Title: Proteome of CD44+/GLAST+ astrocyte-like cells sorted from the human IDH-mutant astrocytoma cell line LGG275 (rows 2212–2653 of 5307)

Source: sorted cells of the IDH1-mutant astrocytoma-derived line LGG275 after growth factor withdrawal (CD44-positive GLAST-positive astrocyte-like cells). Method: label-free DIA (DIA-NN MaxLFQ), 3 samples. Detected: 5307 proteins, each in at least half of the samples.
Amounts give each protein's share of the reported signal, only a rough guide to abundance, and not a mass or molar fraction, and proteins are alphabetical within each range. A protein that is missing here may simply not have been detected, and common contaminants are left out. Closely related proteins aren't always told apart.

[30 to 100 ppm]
AARS2 Alanine--tRNA ligase, mitochondrial [Q5JTZ9]
ABI2 Abl interactor 2 [Q9NYB9]
ACAD8 Isobutyryl-CoA dehydrogenase, mitochondrial [Q9UKU7]
ACSF3 Malonate--CoA ligase ACSF3, mitochondrial [Q4G176]
ADA Adenosine deaminase [P00813]
ADI1 Acireductone dioxygenase [Q9BV57]
ADISSP Adipose-secreted signaling protein [Q9GZN8]
ADSL Adenylosuccinate lyase [P30566]
AGFG1 Arf-GAP domain and FG repeat-containing protein 1 [P52594]
AGL Glycogen debranching enzyme [P35573]
AHCYL1 S-adenosylhomocysteine hydrolase-like protein 1 [O43865]
AIG1 Androgen-induced gene 1 protein [Q9NVV5]
AIP AH receptor-interacting protein [O00170]
AKT1S1 Proline-rich AKT1 substrate 1 [Q96B36]
AP1S2 AP-1 complex subunit sigma-2 [P56377]
AP3M1 AP-3 complex subunit mu-1 [Q9Y2T2]
ARFGAP2 ADP-ribosylation factor GTPase-activating protein 2 [Q8N6H7]
ARG1 Arginase-1 [P05089]
ARGLU1 Arginine and glutamate-rich protein 1 [Q9NWB6]
ARHGEF7 Rho guanine nucleotide exchange factor 7 [Q14155]
ARMC1 Armadillo repeat-containing protein 1 [Q9NVT9]
ARMCX1 Armadillo repeat-containing X-linked protein 1 [Q9P291]
ARVCF Splicing regulator ARVCF [O00192]
ASMTL Probable bifunctional dTTP/UTP pyrophosphatase/methyltransferase protein [O95671]
ASPSCR1 Tether containing UBX domain for GLUT4 [Q9BZE9]
ATAD1 Outer mitochondrial transmembrane helix translocase [Q8NBU5]
ATG3 Ubiquitin-like-conjugating enzyme ATG3 [Q9NT62]
ATG4B Cysteine protease ATG4B [Q9Y4P1]
ATP2B1 Plasma membrane calcium-transporting ATPase 1 [P20020]
B3GLCT Beta-1,3-glucosyltransferase [Q6Y288]
B4GAT1 Beta-1,4-glucuronyltransferase 1 [O43505]
BCAS2 Pre-mRNA-splicing factor SPF27 [O75934]
BCAT1 Branched-chain-amino-acid aminotransferase, cytosolic [P54687]
BET1 BET1 homolog [O15155]
BNIP1 Vesicle transport protein SEC20 [Q12981]
BOLA2 BolA-like protein 2 [Q9H3K6]
BRMS1L Breast cancer metastasis-suppressor 1-like protein [Q5PSV4]
BUD31 Protein BUD31 homolog [P41223]
C1orf226 Uncharacterized protein C1orf226 [A1L170]
CADM2 Cell adhesion molecule 2 [Q8N3J6]
CALCRL Calcitonin gene-related peptide type 1 receptor [Q16602]
CASKIN1 Caskin-1 [Q8WXD9]
CCDC51 Mitochondrial potassium channel [Q96ER9]
CCDC93 Coiled-coil domain-containing protein 93 [Q567U6]
CD99 CD99 antigen [P14209]
CDK9 Cyclin-dependent kinase 9 [P50750]
CFAP20 Cilia- and flagella-associated protein 20 [Q9Y6A4]
CHCHD1 Small ribosomal subunit protein mS37 [Q96BP2]
CHCHD6 MICOS complex subunit MIC25 [Q9BRQ6]
CHERP Calcium homeostasis endoplasmic reticulum protein [Q8IWX8]
CHMP1B Charged multivesicular body protein 1b [Q7LBR1]
CHMP3 Charged multivesicular body protein 3 [Q9Y3E7]
CHMP6 Charged multivesicular body protein 6 [Q96FZ7]
CHORDC1 Cysteine and histidine-rich domain-containing protein 1 [Q9UHD1]
CHP1 Calcineurin B homologous protein 1 [Q99653]
CHST14 Carbohydrate sulfotransferase 14 [Q8NCH0]
CLCC1 Chloride channel CLIC-like protein 1 [Q96S66]
CMAS N-acylneuraminate cytidylyltransferase [Q8NFW8]
CMC4 Cx9C motif-containing protein 4 [P56277]
CMTR1 Cap-specific mRNA (nucleoside-2'-O-)-methyltransferase 1 [Q8N1G2]
CNBP CCHC-type zinc finger nucleic acid binding protein [P62633]
CNPY3 Protein canopy homolog 3 [Q9BT09]
COA6 Cytochrome c oxidase assembly factor 6 homolog [Q5JTJ3]
COG2 Conserved oligomeric Golgi complex subunit 2 [Q14746]
COMMD2 COMM domain-containing protein 2 [Q86X83]
COMMD3 COMM domain-containing protein 3 [Q9UBI1]
COMMD4 COMM domain-containing protein 4 [Q9H0A8]
COPS7A COP9 signalosome complex subunit 7a [Q9UBW8]
COX15 Heme A synthase COX15 [Q7KZN9]
COX7A2L Cytochrome c oxidase subunit 7A2-like, mitochondrial [O14548]
CREB1 Cyclic AMP-responsive element-binding protein 1 [P16220]
CRYBG3 Very large A-kinase anchor protein [Q68DQ2]
CRYZL1 Quinone oxidoreductase-like protein 1 [O95825]
CSDE1 Cold shock domain-containing protein E1 [O75534]
CSK Tyrosine-protein kinase CSK [P41240]
CSTF3 Cleavage stimulation factor subunit 3 [Q12996]
CTDSPL2 CTD small phosphatase-like protein 2 [Q05D32]
CTH Cystathionine gamma-lyase [P32929]
CTNNBL1 Beta-catenin-like protein 1 [Q8WYA6]
CTPS1 CTP synthase 1 [P17812]
CTSL Procathepsin L [P07711]
CUL2 Cullin-2 [Q13617]
CYP51A1 Lanosterol 14-alpha demethylase [Q16850]
CYTH3 Cytohesin-3 [O43739]
DCTN3 Dynactin subunit 3 [O75935]
DCTN4 Dynactin subunit 4 [Q9UJW0]
DDX42 ATP-dependent RNA helicase DDX42 [Q86XP3]
DERL1 Derlin-1 [Q9BUN8]
DHODH Dihydroorotate dehydrogenase (quinone), mitochondrial [Q02127]
DLG1 Disks large homolog 1 [Q12959]
DLGAP4 Disks large-associated protein 4 [Q9Y2H0]
DNAJB6 DnaJ homolog subfamily B member 6 [O75190]
DNAJC13 DnaJ homolog subfamily C member 13 [O75165]
DNASE2 Deoxyribonuclease-2-alpha [O00115]
DPP10 Inactive dipeptidyl peptidase 10 [Q8N608]
DPY19L3 Protein C-mannosyl-transferase DPY19L3 [Q6ZPD9]
DST Dystonin [Q03001]
DTNA Dystrobrevin alpha [Q9Y4J8]
DVL3 Segment polarity protein dishevelled homolog DVL-3 [Q92997]
EBP 3-beta-hydroxysteroid-Delta(8),Delta(7)-isomerase [Q15125]
EHD1 EH domain-containing protein 1 [Q9H4M9]
EHMT1 Histone-lysine N-methyltransferase EHMT1 [Q9H9B1]
EIF2A Eukaryotic translation initiation factor 2A [Q9BY44]
EIF2B1 Translation initiation factor eIF2B subunit alpha [Q14232]
EIF2B5 Translation initiation factor eIF2B subunit epsilon [Q13144]
ELP1 Elongator complex protein 1 [O95163]
EMC10 ER membrane protein complex subunit 10 [Q5UCC4]
EMC4 ER membrane protein complex subunit 4 [Q5J8M3]
EML4 Echinoderm microtubule-associated protein-like 4 [Q9HC35]
EPB41L5 Band 4.1-like protein 5 [Q9HCM4]
EPN1 Epsin-1 [Q9Y6I3]
EPN2 Epsin-2 [O95208]
ERBIN Erbin [Q96RT1]
ERGIC2 Endoplasmic reticulum-Golgi intermediate compartment protein 2 [Q96RQ1]
ERLIN1 Erlin-1 [O75477]
EXOC4 Exocyst complex component 4 [Q96A65]
FAM120A Constitutive coactivator of PPAR-gamma-like protein 1 [Q9NZB2]
FAM98A Protein FAM98A [Q8NCA5]
FARP1 FERM, ARHGEF and pleckstrin domain-containing protein 1 [Q9Y4F1]
FBLL1 RNA 2'-O-methyltransferase FBLL1 [A6NHQ2]
FGF1 Fibroblast growth factor 1 [P05230]
FGF2 Fibroblast growth factor 2 [P09038]
FN3K Fructosamine-3-kinase [Q9H479]
FOXRED1 FAD-dependent oxidoreductase domain-containing protein 1 [Q96CU9]
FTL Ferritin light chain [P02792]
FUNDC2 FUN14 domain-containing protein 2 [Q9BWH2]
FXR2 RNA-binding protein FXR2 [P51116]
GALC Galactocerebrosidase [P54803]
GALNS N-acetylgalactosamine-6-sulfatase [P34059]
GALNT2 Polypeptide N-acetylgalactosaminyltransferase 2 [Q10471]
GATAD2B Transcriptional repressor p66-beta [Q8WXI9]
GBE1 1,4-alpha-glucan-branching enzyme [Q04446]
GBF1 Golgi-specific brefeldin A-resistance guanine nucleotide exchange factor 1 [Q92538]
GCA Grancalcin [P28676]
GDAP2 Ganglioside-induced differentiation-associated protein 2 [Q9NXN4]
GET1 Guided entry of tail-anchored proteins factor 1 [O00258]
GET4 Golgi to ER traffic protein 4 homolog [Q7L5D6]
GFUS GDP-L-fucose synthase [Q13630]
GLA Alpha-galactosidase A [P06280]
GLRX5 Glutaredoxin-related protein 5, mitochondrial [Q86SX6]
GMPPB Mannose-1-phosphate guanylyltransferase catalytic subunit beta [Q9Y5P6]
GOLGA2 Golgin subfamily A member 2 [Q08379]
GPC1 Glypican-1 [P35052]
GPT2 Alanine aminotransferase 2 [Q8TD30]
GPX7 Glutathione peroxidase 7 [Q96SL4]
GRSF1 G-rich sequence factor 1 [Q12849]
GSK3B Glycogen synthase kinase-3 beta [P49841]
GTF3C1 General transcription factor 3C polypeptide 1 [Q12789]
GUK1 Guanylate kinase [Q16774]
GYS1 Glycogen [starch] synthase, muscle [P13807]
H6PD GDH/6PGL endoplasmic bifunctional protein [O95479]
HEXIM1 Protein HEXIM1 [O94992]
HIKESHI Protein Hikeshi [Q53FT3]
HINT3 Adenosine 5'-monophosphoramidase HINT3 [Q9NQE9]
HLA-C HLA class I histocompatibility antigen, C alpha chain [P10321]
HS1BP3 HCLS1-binding protein 3 [Q53T59]
HSP90AB4P Putative heat shock protein HSP 90-beta 4 [Q58FF6]
HSPA13 Heat shock 70 kDa protein 13 [P48723]
HTATSF1 17S U2 SnRNP complex component HTATSF1 [O43719]
IFIT3 Interferon-induced protein with tetratricopeptide repeats 3 [O14879]
IFIT5 Interferon-induced protein with tetratricopeptide repeats 5 [Q13325]
IGBP1 Immunoglobulin-binding protein 1 [P78318]
IK Protein Red [Q13123]
IKBIP Inhibitor of nuclear factor kappa-B kinase-interacting protein [Q70UQ0]
ILKAP Integrin-linked kinase-associated serine/threonine phosphatase 2C [Q9H0C8]
INTS5 Integrator complex subunit 5 [Q6P9B9]
ISOC1 Isochorismatase domain-containing protein 1 [Q96CN7]
ITGA7 Integrin alpha-7 [Q13683]
KCNIP1 A-type potassium channel modulatory protein KCNIP1 [Q9NZI2]
KCTD12 BTB/POZ domain-containing protein KCTD12 [Q96CX2]
KIF2A Kinesin-like protein KIF2A [O00139]
KPNA1 Importin subunit alpha-5 [P52294]
KYAT1 Kynurenine--oxoglutarate transaminase 1 [Q16773]
L3HYPDH Trans-3-hydroxy-L-proline dehydratase [Q96EM0]
LARP7 La-related protein 7 [Q4G0J3]
LDAH Lipid droplet-associated hydrolase [Q9H6V9]
LEFTY2 Left-right determination factor 2 [O00292]
LIG3 DNA ligase 3 [P49916]
LMF2 Lipase maturation factor 2 [Q9BU23]
LRIG1 Leucine-rich repeats and immunoglobulin-like domains protein 1 [Q96JA1]
LRSAM1 E3 ubiquitin-protein ligase LRSAM1 [Q6UWE0]
LSM12 Protein LSM12 [Q3MHD2]
LSM3 U6 snRNA-associated Sm-like protein LSm3 [P62310]
LUC7L3 Luc7-like protein 3 [O95232]
LYPLA2 Acyl-protein thioesterase 2 [O95372]
LYPLAL1 Lysophospholipase-like protein 1 [Q5VWZ2]
M6PR Cation-dependent mannose-6-phosphate receptor [P20645]
MAGI1 Membrane-associated guanylate kinase, WW and PDZ domain-containing protein 1 [Q96QZ7]
MAGT1 Dolichyl-diphosphooligosaccharide--protein glycosyltransferase subunit MAGT1 [Q9H0U3]
MAIP1 m-AAA protease-interacting protein 1, mitochondrial [Q8WWC4]
MAN2C1 Alpha-mannosidase 2C1 [Q9NTJ4]
MAOA Amine oxidase [flavin-containing] A [P21397]
MAP6 Microtubule-associated protein 6 [Q96JE9]
MAPRE2 Microtubule-associated protein RP/EB family member 2 [Q15555]
MCM5 DNA replication licensing factor MCM5 [P33992]
MCM6 DNA replication licensing factor MCM6 [Q14566]
MCU Calcium uniporter protein, mitochondrial [Q8NE86]
MECR Enoyl-[acyl-carrier-protein] reductase, mitochondrial [Q9BV79]
METAP1 Methionine aminopeptidase 1 [P53582]
MPDZ Multiple PDZ domain protein [O75970]
MPI Mannose-6-phosphate isomerase [P34949]
MRPL11 Large ribosomal subunit protein uL11m [Q9Y3B7]
MRPL15 Large ribosomal subunit protein uL15m [Q9P015]
MRPL16 Large ribosomal subunit protein uL16m [Q9NX20]
MRPL17 Large ribosomal subunit protein bL17m [Q9NRX2]
MRPL19 Large ribosomal subunit protein bL19m [P49406]
MRPL24 Large ribosomal subunit protein uL24m [Q96A35]
MRPL37 Large ribosomal subunit protein mL37 [Q9BZE1]
MRPL38 Large ribosomal subunit protein mL38 [Q96DV4]
MRPL39 Large ribosomal subunit protein mL39 [Q9NYK5]
MRPL53 Large ribosomal subunit protein mL53 [Q96EL3]
MRPS11 Small ribosomal subunit protein uS11m [P82912]
MRPS2 Small ribosomal subunit protein uS2m [Q9Y399]
MRPS22 Small ribosomal subunit protein mS22 [P82650]
MRPS30 Large ribosomal subunit protein mL65 [Q9NP92]
MRPS31 Small ribosomal subunit protein mS31 [Q92665]
MRPS7 Small ribosomal subunit protein uS7m [Q9Y2R9]
MSMO1 Methylsterol monooxygenase 1 [Q15800]
MT2A/MT1G/MT1X Metallothionein-2 [P02795]
MTA2 Metastasis-associated protein MTA2 [O94776]
MTFR1L Mitochondrial fission regulator 1-like [Q9H019]
MYBBP1A Myb-binding protein 1A [Q9BQG0]
NAA15 N-alpha-acetyltransferase 15, NatA auxiliary subunit [Q9BXJ9]
NBAS NBAS subunit of NRZ tethering complex [A2RRP1]
NCAM2 Neural cell adhesion molecule 2 [O15394]
NCBP2 Nuclear cap-binding protein subunit 2 [P52298]
NCBP3 Nuclear cap-binding protein subunit 3 [Q53F19]
NDC1 Nucleoporin NDC1 [Q9BTX1]
NDUFA10 NADH dehydrogenase [ubiquinone] 1 alpha subcomplex subunit 10, mitochondrial [O95299]
NDUFA13 NADH dehydrogenase [ubiquinone] 1 alpha subcomplex subunit 13 [Q9P0J0]
NDUFS1 NADH-ubiquinone oxidoreductase 75 kDa subunit, mitochondrial [P28331]
NDUFS2 NADH dehydrogenase [ubiquinone] iron-sulfur protein 2, mitochondrial [O75306]
NDUFS4 NADH dehydrogenase [ubiquinone] iron-sulfur protein 4, mitochondrial [O43181]
NDUFS7 NADH dehydrogenase [ubiquinone] iron-sulfur protein 7, mitochondrial [O75251]
NDUFV1 NADH dehydrogenase [ubiquinone] flavoprotein 1, mitochondrial [P49821]
NDUFV2 NADH dehydrogenase [ubiquinone] flavoprotein 2, mitochondrial [P19404]
NELFB Negative elongation factor B [Q8WX92]
NEMF Ribosome quality control complex subunit NEMF [O60524]
NFS1 Cysteine desulfurase [Q9Y697]
NIPBL Nipped-B-like protein [Q6KC79]
NMD3 60S ribosomal export protein NMD3 [Q96D46]
NPLOC4 Nuclear protein localization protein 4 homolog [Q8TAT6]
NR3C1 Glucocorticoid receptor [P04150]
NRBP1 Nuclear receptor-binding protein [Q9UHY1]
NT5C3A Cytosolic 5'-nucleotidase 3A [Q9H0P0]
NT5DC2 5'-nucleotidase domain-containing protein 2 [Q9H857]
NT5E 5'-nucleotidase [P21589]
NTMT1 N-terminal Xaa-Pro-Lys N-methyltransferase 1 [Q9BV86]
NTRK2 BDNF/NT-3 growth factors receptor [Q16620]
NUDCD3 NudC domain-containing protein 3 [Q8IVD9]
NUDT1 Oxidized purine nucleoside triphosphate hydrolase [P36639]
NUDT10/NUDT11 Diphosphoinositol polyphosphate phosphohydrolase 3-alpha [Q8NFP7]
NUP107 Nuclear pore complex protein Nup107 [P57740]
NUP37 Nucleoporin Nup37 [Q8NFH4]
NUP43 Nucleoporin Nup43 [Q8NFH3]
NUP62 Nuclear pore glycoprotein p62 [P37198]
NUP88 Nuclear pore complex protein Nup88 [Q99567]
NUP98 Nuclear pore complex protein Nup98-Nup96 [P52948]
NXF1 Nuclear RNA export factor 1 [Q9UBU9]
OAS3 2'-5'-oligoadenylate synthase 3 [Q9Y6K5]
OSBPL6 Oxysterol-binding protein-related protein 6 [Q9BZF3]
OXA1L Mitochondrial inner membrane protein OXA1L [Q15070]
PACS1 Phosphofurin acidic cluster sorting protein 1 [Q6VY07]
PAXX Protein PAXX [Q9BUH6]
PBXIP1 Pre-B-cell leukemia transcription factor-interacting protein 1 [Q96AQ6]
PCYT1A Choline-phosphate cytidylyltransferase A [P49585]
PDCD11 Protein RRP5 homolog [Q14690]
PDCD4 Programmed cell death protein 4 [Q53EL6]
PDIA5 Protein disulfide-isomerase A5 [Q14554]
PDS5B Sister chromatid cohesion protein PDS5 homolog B [Q9NTI5]
PDXDC1 Pyridoxal-dependent decarboxylase domain-containing protein 1 [Q6P996]
PEX14 Peroxisomal membrane protein PEX14 [O75381]
PFDN5 Prefoldin subunit 5 [Q99471]
PHYH Phytanoyl-CoA dioxygenase, peroxisomal [O14832]
PICALM Phosphatidylinositol-binding clathrin assembly protein [Q13492]
PIGO GPI ethanolamine phosphate transferase 3, catalytic subunit [Q8TEQ8]
PKN1 Serine/threonine-protein kinase N1 [Q16512]
PLAA Phospholipase A-2-activating protein [Q9Y263]
PLXNB2 Plexin-B2 [O15031]
PMF1 Polyamine-modulated factor 1 [Q6P1K2]
POGLUT1 Protein O-glucosyltransferase 1 [Q8NBL1]
POLE3 DNA polymerase epsilon subunit 3 [Q9NRF9]
POLR2E DNA-directed RNA polymerases I, II, and III subunit RPABC1 [P19388]
POLR2H DNA-directed RNA polymerases I, II, and III subunit RPABC3 [P52434]
POLR2K DNA-directed RNA polymerases I, II, and III subunit RPABC4 [P53803]
POMT1 Protein O-mannosyl-transferase 1 [Q9Y6A1]
PPIH Peptidyl-prolyl cis-trans isomerase H [O43447]
PPIL3 Peptidyl-prolyl cis-trans isomerase-like 3 [Q9H2H8]
PPM1A Protein phosphatase 1A [P35813]
PPM1F Protein phosphatase 1F [P49593]
PPP1R8 Nuclear inhibitor of protein phosphatase 1 [Q12972]
PPP1R9B Neurabin-2 [Q96SB3]
PPWD1 Peptidylprolyl isomerase domain and WD repeat-containing protein 1 [Q96BP3]
PREP Prolyl endopeptidase [P48147]
PRKAA1 5'-AMP-activated protein kinase catalytic subunit alpha-1 [Q13131]
PRKACA cAMP-dependent protein kinase catalytic subunit alpha [P17612]
PRMT3 Protein arginine N-methyltransferase 3 [O60678]
PRP4K Serine/threonine-protein kinase PRP4 homolog [Q13523]
PRPF38A Pre-mRNA-splicing factor 38A [Q8NAV1]
PSMB9 Proteasome subunit beta type-9 [P28065]
PTDSS1 Phosphatidylserine synthase 1 [P48651]
PTGR3 Prostaglandin reductase 3 [Q8N4Q0]
PTPN1 Tyrosine-protein phosphatase non-receptor type 1 [P18031]
PTPRA Receptor-type tyrosine-protein phosphatase alpha [P18433]
PTRH2 Peptidyl-tRNA hydrolase 2, mitochondrial [Q9Y3E5]
PXMP4 Peroxisomal membrane protein 4 [Q9Y6I8]
RABL3 Rab-like protein 3 [Q5HYI8]
RABL6 Rab-like protein 6 [Q3YEC7]
RAE1 mRNA export factor RAE1 [P78406]
RARS2 Probable arginine--tRNA ligase, mitochondrial [Q5T160]
RAVER1 Ribonucleoprotein PTB-binding 1 [Q8IY67]
RBBP9 Serine hydrolase RBBP9 [O75884]
RBM15 RNA-binding protein 15 [Q96T37]
RBM17 Splicing factor 45 [Q96I25]
RBM42 RNA-binding protein 42 [Q9BTD8]
RBSN Rabenosyn-5 [Q9H1K0]
RBX1 E3 ubiquitin-protein ligase RBX1 [P62877]
RETREG3 Reticulophagy regulator 3 [Q86VR2]
RHOG Rho-related GTP-binding protein RhoG [P84095]
RNF13 E3 ubiquitin-protein ligase RNF13 [O43567]
RNPEP Aminopeptidase B [Q9H4A4]
ROBO1 Roundabout homolog 1 [Q9Y6N7]
ROCK2 Rho-associated protein kinase 2 [O75116]
RP2 Protein XRP2 [O75695]
RPL22L1 Ribosomal protein eL22-like [Q6P5R6]
RPRD1B Regulation of nuclear pre-mRNA domain-containing protein 1B [Q9NQG5]
RPS6KA3 Ribosomal protein S6 kinase alpha-3 [P51812]
RSF1 Remodeling and spacing factor 1 [Q96T23]
RUSF1 RUS family member 1 [Q96GQ5]
SCAF4 SR-related and CTD-associated factor 4 [O95104]
SCAMP3 Secretory carrier-associated membrane protein 3 [O14828]
SDCBP Syntenin-1 [O00560]
SDF2L1 Stromal cell-derived factor 2-like protein 1 [Q9HCN8]
SDHB Succinate dehydrogenase [ubiquinone] iron-sulfur subunit, mitochondrial [P21912]
SEC23B Protein transport protein Sec23B [Q15437]
SEC23IP SEC23-interacting protein [Q9Y6Y8]
SEH1L Nucleoporin SEH1 [Q96EE3]
SELENOF Selenoprotein F [O60613]
SENP3 Sentrin-specific protease 3 [Q9H4L4]
SEZ6L2 Seizure 6-like protein 2 [Q6UXD5]
SH3GLB1 Endophilin-B1 [Q9Y371]
SHPK Sedoheptulokinase [Q9UHJ6]
SLC27A1 Long-chain fatty acid transport protein 1 [Q6PCB7]
SLC30A9 Proton-coupled zinc antiporter SLC30A9, mitochondrial [Q6PML9]
SLC35B2 Adenosine 3'-phospho 5'-phosphosulfate transporter 1 [Q8TB61]
SLC44A2 Choline transporter-like protein 2 [Q8IWA5]
SLC7A5 Large neutral amino acids transporter small subunit 1 [Q01650]
SLTM SAFB-like transcription modulator [Q9NWH9]
SMARCE1 SWI/SNF-related matrix-associated actin-dependent regulator of chromatin subfamily E member 1 [Q969G3]
SMC2 Structural maintenance of chromosomes protein 2 [O95347]
SMNDC1 Survival of motor neuron-related-splicing factor 30 [O75940]
SNAP29 Synaptosomal-associated protein 29 [O95721]
SNX30 Sorting nexin-30 [Q5VWJ9]
SORD Sorbitol dehydrogenase [Q00796]
SPAG9 C-Jun-amino-terminal kinase-interacting protein 4 [O60271]
SPATS2L SPATS2-like protein [Q9NUQ6]
SPIN1 Spindlin-1 [Q9Y657]
SPPL2A Signal peptide peptidase-like 2A [Q8TCT8]
SRBD1 S1 RNA-binding domain-containing protein 1 [Q8N5C6]
SRPK2 SRSF protein kinase 2 [P78362]
SRSF11 Serine/arginine-rich splicing factor 11 [Q05519]
STAG1 Cohesin subunit SA-1 [Q8WVM7]
STAMBP STAM-binding protein [O95630]
STARD3NL STARD3 N-terminal-like protein [O95772]
STK33 Serine/threonine-protein kinase 33 [Q9BYT3]
STK4 Serine/threonine-protein kinase 4 [Q13043]
STRN3 Striatin-3 [Q13033]
STX4 Syntaxin-4 [Q12846]
STXBP1 Syntaxin-binding protein 1 [P61764]
SUGP1 SURP and G-patch domain-containing protein 1 [Q8IWZ8]
SUGP2 SURP and G-patch domain-containing protein 2 [Q8IX01]
SUN2 SUN domain-containing protein 2 [Q9UH99]
SYNJ1 Synaptojanin-1 [O43426]
SYNJ2BP Synaptojanin-2-binding protein [P57105]
SYVN1 E3 ubiquitin-protein ligase synoviolin [Q86TM6]
TAGLN2 Transgelin-2 [P37802]
TAOK1 Serine/threonine-protein kinase TAO1 [Q7L7X3]
TAP1 Antigen peptide transporter 1 [Q03518]
TAX1BP1 Tax1-binding protein 1 [Q86VP1]
TBC1D17 TBC1 domain family member 17 [Q9HA65]
TBCE Tubulin-specific chaperone E [Q15813]
TCEAL3 Transcription elongation factor A protein-like 3 [Q969E4]
TCERG1 Transcription elongation regulator 1 [O14776]
TCOF1 Treacle protein [Q13428]
TERF2IP Telomeric repeat-binding factor 2-interacting protein 1 [Q9NYB0]
TEX10 Testis-expressed protein 10 [Q9NXF1]
TEX264 Testis-expressed protein 264 [Q9Y6I9]
TFCP2 Alpha-globin transcription factor CP2 [Q12800]
THOC2 THO complex subunit 2 [Q8NI27]
TIAL1 Nucleolysin TIAR [Q01085]
TJP2 Tight junction protein 2 [Q9UDY2]
TLN2 Talin-2 [Q9Y4G6]
TMA16 Translation machinery-associated protein 16 [Q96EY4]
TMEM160 Transmembrane protein 160 [Q9NX00]
TMEM165 Putative divalent cation/proton antiporter TMEM165 [Q9HC07]
TMOD2 Tropomodulin-2 [Q9NZR1]
TMOD3 Tropomodulin-3 [Q9NYL9]
TMTC3 Protein O-mannosyl-transferase TMTC3 [Q6ZXV5]
TNPO3 Transportin-3 [Q9Y5L0]
TOX4 TOX high mobility group box family member 4 [O94842]
TP53I3 Quinone oxidoreductase PIG3 [Q53FA7]
TRAM1 Translocating chain-associated membrane protein 1 [Q15629]
TRAPPC3 Trafficking protein particle complex subunit 3 [O43617]
TRAPPC5 Trafficking protein particle complex subunit 5 [Q8IUR0]
TRIM2 Tripartite motif-containing protein 2 [Q9C040]
TRIM4 E3 ubiquitin-protein ligase TRIM4 [Q9C037]
TSC2 Tuberin [P49815]
TSPAN6 Tetraspanin-6 [O43657]
TTC19 Tetratricopeptide repeat protein 19, mitochondrial [Q6DKK2]
UBA6 Ubiquitin-like modifier-activating enzyme 6 [A0AVT1]
UBASH3B Ubiquitin-associated and SH3 domain-containing protein B [Q8TF42]
UBFD1 Ubiquitin domain-containing protein UBFD1 [O14562]
UBL5 Ubiquitin-like protein 5 [Q9BZL1]
UBR4 E3 ubiquitin-protein ligase UBR4 [Q5T4S7]
UBTF Nucleolar transcription factor 1 [P17480]
UCHL3 Ubiquitin carboxyl-terminal hydrolase isozyme L3 [P15374]
UCHL5 Ubiquitin carboxyl-terminal hydrolase isozyme L5 [Q9Y5K5]
UFD1 Ubiquitin recognition factor in ER-associated degradation protein 1 [Q92890]
UMPS Uridine 5'-monophosphate synthase [P11172]
UNC119B Protein unc-119 homolog B [A6NIH7]
URB1 Nucleolar pre-ribosomal-associated protein 1 [O60287]
USP42 Ubiquitin carboxyl-terminal hydrolase 42 [Q9H9J4]
UVRAG UV radiation resistance-associated gene protein [Q9P2Y5]
VPS35L VPS35 endosomal protein-sorting factor-like [Q7Z3J2]
VPS45 Vacuolar protein sorting-associated protein 45 [Q9NRW7]
VPS52 Vacuolar protein sorting-associated protein 52 homolog [Q8N1B4]
VSNL1 Visinin-like protein 1 [P62760]
VWA8 von Willebrand factor A domain-containing protein 8 [A3KMH1]
WASF1 Actin-binding protein WASF1 [Q92558]
WDR43 WD repeat-containing protein 43 [Q15061]
WDR45B WD repeat domain phosphoinositide-interacting protein 3 [Q5MNZ6]
WDR5 WD repeat-containing protein 5 [P61964]
WIPF2 WAS/WASL-interacting protein family member 2 [Q8TF74]
XXYLT1 Xyloside xylosyltransferase 1 [Q8NBI6]
YTHDC1 YTH domain-containing protein 1 [Q96MU7]
YTHDF3 YTH domain-containing family protein 3 [Q7Z739]
ZC3H14 Zinc finger CCCH domain-containing protein 14 [Q6PJT7]
ZC3H18 Zinc finger CCCH domain-containing protein 18 [Q86VM9]
ZC3HAV1 Zinc finger CCCH-type antiviral protein 1 [Q7Z2W4]
ZNF22 Zinc finger protein 22 [P17026]
ZNF428 Zinc finger protein 428 [Q96B54]
ZW10 Centromere/kinetochore protein zw10 homolog [O43264]